## Arabidopsis thaliana Probable proteasome inhibitor (At3g53970)

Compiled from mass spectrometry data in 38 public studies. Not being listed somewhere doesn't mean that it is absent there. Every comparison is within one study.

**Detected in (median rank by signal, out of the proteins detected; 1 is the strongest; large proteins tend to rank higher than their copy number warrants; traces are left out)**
mature pollen  rank 1000 of 3700 (1 study)
leaf  rank 1000 of 3100 (5 studies, 240 to 2000)
cell suspension culture  rank 1600 of 4800 (1 study)
cultured cells  rank 1400 of 3500 (3 studies, 790 to 3100)
seed  rank 2100 of 7800 (1 study)
root  rank 2000 of 5700 (6 studies, 1100 to 5100)
embryo  rank 1200 of 1900 (1 study)
leaf epidermis (Arabidopsis thaliana with Fusarium graminearum)  rank 1700 of 3600 (1 study)
seedling  rank 2200 of 5000 (11 studies, middle half 1600 to 2900)
whole plant  rank 2400 of 4600 (5 studies, 2400 to 3000)
leaf epidermis  rank 2300 of 3700 (1 study)
rosette  rank 2600 of 4600 (2 studies, 2000 to 3200)
shoot  rank 3000 of 5200 (4 studies, 860 to 3600)

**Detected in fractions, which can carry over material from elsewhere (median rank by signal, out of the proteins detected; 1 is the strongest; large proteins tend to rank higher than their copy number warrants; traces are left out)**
cell suspension culture, soluble fraction  rank 550 of 6000 (1 study)
seed, monosomes  rank 1200 of 6300 (1 study)
seed, polysomes  rank 1400 of 5300 (1 study)

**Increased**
phosphate vs phosphite [Arabidopsis thaliana suspension cell cultures]: 1.7× (n=4)
imbibed (48 h) vs after-ripened seeds, monosomal fraction [seeds of Arabidopsis thaliana accession Cvi-0]: 2.6× (n=3)
Cvi-0 vs Col-0, imbibed seeds, monosomal fraction [seeds of Arabidopsis thaliana accession Cvi-0 vs seeds of Arabidopsis thaliana accession Col-0]: 2.3× (n=3)
Cvi-0 vs Col-0, imbibed seeds, polysomal fraction [seeds of Arabidopsis thaliana accession Cvi-0 vs seeds of Arabidopsis thaliana accession Col-0]: 3.7× (n=3)

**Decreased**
phosphite vs phosphate-starved [Arabidopsis thaliana suspension cell cultures]: 1.8× (n=4)

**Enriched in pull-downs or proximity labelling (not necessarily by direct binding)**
PAG1 pull-down vs untagged Col-0 control, both without ATP [affinity purifications from Arabidopsis thaliana seedlings]: quantified only in PAG1 no ATP (n=3)
RPT4a pull-down vs untagged Col-0 control, both without ATP [affinity purifications from Arabidopsis thaliana seedlings]: quantified only in RPT4a no ATP (n=3)